Mytilus galloprovincialis MGAL_10B074132 Insulin-like growth factor 2 mRNA-binding protein 1

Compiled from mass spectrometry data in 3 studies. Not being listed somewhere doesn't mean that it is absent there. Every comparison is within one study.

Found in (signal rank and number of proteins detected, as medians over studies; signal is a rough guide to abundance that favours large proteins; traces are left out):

• gill; #210 of 3600 (1 study)
• oocytes; #200 of 2700 (1 study)
• hemocytes; #250 of 1100 (1 study)